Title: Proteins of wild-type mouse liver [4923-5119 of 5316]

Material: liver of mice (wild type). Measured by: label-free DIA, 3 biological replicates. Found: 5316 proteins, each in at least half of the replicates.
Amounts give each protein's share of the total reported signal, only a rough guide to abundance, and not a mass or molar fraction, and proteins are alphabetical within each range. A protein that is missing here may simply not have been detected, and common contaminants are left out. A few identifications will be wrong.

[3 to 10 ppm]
• Ablim2 Actin-binding LIM protein 2 [Q8BL65]
• Adcy9 Adenylate cyclase type 9 [P51830]
• Afg2b ATPase family gene 2 protein homolog B [A0A7N9VSG0]
• Akap10 A-kinase anchor protein 10, mitochondrial [O88845]
• Aldh3b1 Aldehyde dehydrogenase family 3 member B1 [Q80VQ0]
• Alpl Alkaline phosphatase, tissue-nonspecific isozyme [P09242]
• Anapc7 Anaphase-promoting complex subunit 7 [Q9WVM3]
• Ankib1 Ankyrin repeat and IBR domain-containing protein 1 [Q6ZPS6]
• Ano6 Anoctamin-6 [Q6P9J9]
• Ap4m1 AP-4 complex subunit mu-1 [Q9JKC7]
• Ap5z1 AP-5 complex subunit zeta-1 [Q3U829]
• Arsg Arylsulfatase G [Q3TYD4]
• Asap1 Arf-GAP with SH3 domain, ANK repeat and PH domain-containing protein 1 [Q9QWY8]
• Atp2c1 Calcium-transporting ATPase type 2C member 1 [Q80XR2]
• Atp6v0a2 V-type proton ATPase 116 kDa subunit a 2 [P15920]
• Aven Cell death regulator Aven [Q9D9K3]
• Bod1l Biorientation of chromosomes in cell division protein 1-like 1 [E9Q6J5]
• Brix1 Ribosome biogenesis protein BRX1 homolog [Q9DCA5]
• Calcoco1 Calcium-binding and coiled-coil domain-containing protein 1 [Q8CGU1]
• Cav1 Caveolin-1 [P49817]
• Ccnt1 Cyclin-T1 [Q9QWV9]
• Cd14 Monocyte differentiation antigen CD14 [P10810]
• Cdc16 Cell division cycle protein 16 homolog [Q8R349]
• Cdc42bpa Serine/threonine-protein kinase MRCK alpha [Q3UU96]
• Cdk1 Cyclin-dependent kinase 1 [P11440]
• Cdk13 Cyclin-dependent kinase 13 [Q69ZA1]
• Cetn2 Centrin-2 [Q9R1K9]
• Chd1 Chromodomain-helicase-DNA-binding protein 1 [P40201]
• Ckm Creatine kinase M-type [P07310]
• Clca3a1 Calcium-activated chloride channel regulator 3A-1 [Q9QX15]
• Cpt1b Carnitine O-palmitoyltransferase 1, muscle isoform [Q924X2]
• Cwf19l2 CWF19-like protein 2 [Q8BG79]
• Cyp2u1 Cytochrome P450 2U1 [Q9CX98]
• Ddx20 Probable ATP-dependent RNA helicase DDX20 [Q9JJY4]
• Dip2a Disco-interacting protein 2 homolog A [Q8BWT5]
• Dnajc15 DnaJ homolog subfamily C member 15 [Q78YY6]
• Dock2 Dedicator of cytokinesis protein 2 [Q8C3J5]
• Edem3 ER degradation-enhancing alpha-mannosidase-like protein 3 [Q2HXL6]
• Elane Neutrophil elastase [Q3UP87]
• Eml1 Echinoderm microtubule-associated protein-like 1 [Q05BC3]
• Epb41l1 Band 4.1-like protein 1 [Q9Z2H5]
• Epha2 Ephrin type-A receptor 2 [Q03145]
• Esf1 ESF1 homolog [Q3V1V3]
• Fam151b Protein FAM151B [D3YUE4]
• Fam234b Protein FAM234B [Q8BYI8]
• Fastkd1 FAST kinase domain-containing protein 1, mitochondrial [Q6DI86]
• Fbxl8 F-box/LRR-repeat protein 8 [Q8CIG9]
• Fcgr4 Low affinity immunoglobulin gamma Fc region receptor III-A [A0A0B4J1G0]
• Fhl3 Four and a half LIM domains protein 3 [Q9R059]
• Galnt4 Polypeptide N-acetylgalactosaminyltransferase 4 [O08832]
• Gga3 ADP-ribosylation factor-binding protein GGA3 [Q8BMI3]
• Git1 ARF GTPase-activating protein GIT1 [Q68FF6]
• Gna12 Guanine nucleotide-binding protein subunit alpha-12 [P27600]
• Gpkow G-patch domain and KOW motifs-containing protein [Q56A08]
• Gpr180 Integral membrane protein GPR180 [Q8BPS4]
• Grpel2 GrpE protein homolog 2, mitochondrial [O88396]
• Gtpbp3 5-taurinomethyluridine-[tRNA] synthase subunit GTPB3, mitochondrial [Q923K4]
• Hdac11 Histone deacetylase 11 [Q91WA3]
• Hddc2 5'-deoxynucleotidase HDDC2 [Q3SXD3]
• Heatr6 HEAT repeat-containing protein 6 [Q6P1G0]
• Herc2 E3 ubiquitin-protein ligase HERC2 [Q4U2R1]
• Homer3 Homer protein homolog 3 [Q99JP6]
• Igsf6 Immunoglobulin superfamily member 6 [P0C6B7]
• Igsf8 Immunoglobulin superfamily member 8 [Q8R366]
• Ikbkg NF-kappa-B essential modulator [O88522]
• Imp4 U3 small nucleolar ribonucleoprotein protein IMP4 [Q8VHZ7]
• Ints12 Integrator complex subunit 12 [Q9D168]
• Ipo13 Importin-13 [Q8K0C1]
• Ipo8 Importin-8 [Q7TMY7]
• Irf2bpl Probable E3 ubiquitin-protein ligase IRF2BPL [Q8K3X4]
• Isyna1 Inositol-3-phosphate synthase 1 [Q9JHU9]
• Itga6 Integrin alpha-6 [Q61739]
• Itga7 Integrin alpha-7 [Q61738]
• Kdelr2 ER lumen protein-retaining receptor 2 [Q9CQM2]
• Klhl22 Kelch-like protein 22 [Q99JN2]
• Leng8 Leukocyte receptor cluster member 8 homolog [Q8CBY3]
• Lmbrd2 G-protein coupled receptor-associated protein LMBRD2 [Q8C561]
• Lrrc14 Leucine-rich repeat-containing protein 14 [Q8VC16]
• Luzp1 Leucine zipper protein 1 [Q8R4U7]
• Lyrm7 Complex III assembly factor LYRM7 [Q9DA03]
• Lyst Lysosomal-trafficking regulator [P97412]
• Maged1 Melanoma-associated antigen D1 [Q9QYH6]
• Mars2 Methionine--tRNA ligase, mitochondrial [Q499X9]
• Mb Myoglobin [P04247]
• Mbd1 Methyl-CpG-binding domain protein 1 [Q9Z2E2]
• Mcm6 DNA replication licensing factor MCM6 [P97311]
• Med12 Mediator of RNA polymerase II transcription subunit 12 [A2AGH6]
• Med23 Mediator of RNA polymerase II transcription subunit 23 [Q80YQ2]
• Med4 Mediator of RNA polymerase II transcription subunit 4 [Q9CQA5]
• Mgmt Methylated-DNA--protein-cysteine methyltransferase [P26187]
• Mitd1 MIT domain-containing protein 1 [Q8VDV8]
• Mkln1 Muskelin [O89050]
• Msrb3 Methionine-R-sulfoxide reductase B3, mitochondrial [Q8BU85]
• Mterf3 Transcription termination factor 3, mitochondrial [Q8R3J4]
• Mterf4 Transcription termination factor 4, mitochondrial [Q8BVN4]
• Mtif3 Translation initiation factor IF-3, mitochondrial [Q9CZD5]
• Mycbp2 E3 ubiquitin-protein ligase MYCBP2 [Q7TPH6]
• Ncor1 Nuclear receptor corepressor 1 [Q60974]
• Ncor2 Nuclear receptor corepressor 2 [Q9WU42]
• Ndel1 Nuclear distribution protein nudE-like 1 [Q9ERR1]
• Nek1 Serine/threonine-protein kinase Nek1 [P51954]
• Ngrn Neugrin [Q99KS2]
• Nipbl Nipped-B-like protein [Q6KCD5]
• Nme6 Nucleoside diphosphate kinase 6 [O88425]
• Nol10 Nucleolar protein 10 [Q5RJG1]
• Nop16 Nucleolar protein 16 [Q9CPT5]
• Nsun6 tRNA (cytosine(72)-C(5))-methyltransferase NSUN6 [Q7TS68]
• Nudt1 Oxidized purine nucleoside triphosphate hydrolase [P53368]
• Nudt15 Nucleotide triphosphate diphosphatase NUDT15 [Q8BG93]
• Oxct1 Succinyl-CoA:3-ketoacid coenzyme A transferase 1, mitochondrial [Q9D0K2]
• Parp2 Poly [ADP-ribose] polymerase 2 [O88554]
• Pdgfrb Platelet-derived growth factor receptor beta [P05622]
• Pdlim7 PDZ and LIM domain protein 7 [Q3TJD7]
• Pdpr Pyruvate dehydrogenase phosphatase regulatory subunit, mitochondrial [Q7TSQ8]
• Pgk2 Phosphoglycerate kinase 2 [P09041]
• Pgs1 CDP-diacylglycerol--glycerol-3-phosphate 3-phosphatidyltransferase, mitochondrial [Q8BHF7]
• Phgdh D-3-phosphoglycerate dehydrogenase [Q61753]
• Pip4p2 Type 2 phosphatidylinositol 4,5-bisphosphate 4-phosphatase [Q9CZX7]
• Pld1 Phospholipase D1 [Q9Z280]
• Pofut2 GDP-fucose protein O-fucosyltransferase 2 [Q8VHI3]
• Poglut2 Protein O-glucosyltransferase 2 [Q9JHP7]
• Poglut3 Protein O-glucosyltransferase 3 [G5E897]
• Polrmt DNA-directed RNA polymerase, mitochondrial [Q8BKF1]
• Ppp1r9b Neurabin-2 [Q6R891]
• Ppp6r2 Serine/threonine-protein phosphatase 6 regulatory subunit 2 [Q8R3Q2]
• Prepl Prolyl endopeptidase-like [Q8C167]
• Prkcd Protein kinase C delta type [P28867]
• Prmt3 Protein arginine N-methyltransferase 3 [Q922H1]
• Ptcd1 Pentatricopeptide repeat-containing protein 1, mitochondrial [Q8C2E4]
• Pten Phosphatidylinositol 3,4,5-trisphosphate 3-phosphatase and dual-specificity protein phosphatase PTEN [O08586]
• Ralgapb Ral GTPase-activating protein subunit beta [Q8BQZ4]
• Rbbp7 Histone-binding protein RBBP7 [Q60973]
• Rbck1 RanBP-type and C3HC4-type zinc finger-containing protein 1 [Q9WUB0]
• Rchy1 RING finger and CHY zinc finger domain-containing protein 1 [Q9CR50]
• Rfc1 Replication factor C subunit 1 [P35601]
• Rfc2 Replication factor C subunit 2 [Q9WUK4]
• Rhob Rho-related GTP-binding protein RhoB [P62746]
• RO60 RNA-binding protein Ro60 [O08848]
• Rpa2 Replication protein A 32 kDa subunit [Q62193]
• Rpf2 Ribosome production factor 2 homolog [Q9JJ80]
• Rpl22l1 Ribosomal protein eL22-like 1 [Q9D7S7]
• Rpl36a Large ribosomal subunit protein eL42 [P83882]
• Rps19bp1 Active regulator of SIRT1 [Q8C6B9]
• Rrp8 Ribosomal RNA-processing protein 8 [Q9DB85]
• Rsad2 S-adenosylmethionine-dependent nucleotide dehydratase RSAD2 [Q8CBB9]
• Rsl24d1 Probable ribosome biogenesis protein RLP24 [Q99L28]
• Rsrp1 Arginine/serine-rich protein 1 [Q3UC65]
• Rtf1 RNA polymerase-associated protein RTF1 homolog [A2AQ19]
• Saraf Store-operated calcium entry-associated regulatory factor [Q8R3Q0]
• Sash1 SAM and SH3 domain-containing protein 1 [P59808]
• Sde2 Splicing regulator SDE2 [Q8K1J5]
• Setd2 Histone-lysine N-methyltransferase SETD2 [E9Q5F9]
• Sfswap Splicing factor, suppressor of white-apricot homolog [Q3USH5]
• Sh3bp1 SH3 domain-binding protein 1 [P55194]
• Sh3pxd2a SH3 and PX domain-containing protein 2A [O89032]
• Sipa1 Signal-induced proliferation-associated protein 1 [P46062]
• Slc12a4 Solute carrier family 12 member 4 [Q9JIS8]
• Slc25a39 Mitochondrial glutathione transporter SLC25A39 [Q9D8K8]
• Slc2a1 Solute carrier family 2, facilitated glucose transporter member 1 [P17809]
• Slc38a10 Solute carrier family 38 member 10 [Q5I012]
• Smpd1 Sphingomyelin phosphodiesterase [Q04519]
• Snupn Snurportin-1 [Q80W37]
• Spats2l SPATS2-like protein [Q91WJ7]
• Sult1e1 Sulfotransferase 1E1 [P49891]
• Synj1 Synaptojanin-1 [Q8CHC4]
• Tax1bp1 Tax1-binding protein 1 homolog [Q3UKC1]
• Tbc1d5 TBC1 domain family member 5 [Q80XQ2]
• Tbxas1 Thromboxane-A synthase [P36423]
• Tes Testin [P47226]
• Tfb2m Dimethyladenosine transferase 2, mitochondrial [Q3TL26]
• Tgfbr3 Transforming growth factor beta receptor type 3 [O88393]
• Tgfbrap1 Transforming growth factor-beta receptor-associated protein 1 [Q3UR70]
• Thy1 Thy-1 membrane glycoprotein [P01831]
• Tmem242 Transmembrane protein 242 [Q8VCR3]
• Tmem59 Transmembrane protein 59 [Q9QY73]
• Tmem63a Mechanosensitive cation channel TMEM63A [Q91YT8]
• Tmem69 Transmembrane protein 69 [Q3KQJ0]
• Tomm40l Mitochondrial import receptor subunit TOM40B [Q9CZR3]
• Tpst1 Protein-tyrosine sulfotransferase 1 [O70281]
• Trim26 Tripartite motif-containing protein 26 [Q99PN3]
• Trim65 E3 ubiquitin-protein ligase TRIM65 [Q8BFW4]
• Tsku Tsukushi [Q8CBR6]
• Tspan14 Tetraspanin-14 [Q8QZY6]
• Tut4 Terminal uridylyltransferase 4 [B2RX14]
• Txlng Gamma-taxilin [Q8BHN1]
• Uaca Uveal autoantigen with coiled-coil domains and ankyrin repeats [Q8CGB3]
• Uhrf2 E3 ubiquitin-protein ligase UHRF2 [Q7TMI3]
• Ulk3 Serine/threonine-protein kinase ULK3 [Q3U3Q1]
• Urgcp Up-regulator of cell proliferation [Q5NCI0]
• Utp11 Probable U3 small nucleolar RNA-associated protein 11 [Q9CZJ1]
• Vcam1 Vascular cell adhesion protein 1 [P29533]
• Virma Protein virilizer homolog [A2AIV2]
• Vps37b Vacuolar protein sorting-associated protein 37B [Q8R0J7]
• Wdr70 WD repeat-containing protein 70 [Q3TWF6]
• Zmynd11 Zinc finger MYND domain-containing protein 11 [Q8R5C8]
• Znf385a Zinc finger protein 385A [Q8VD12]
• Znrd2 Protein ZNRD2 [P56873]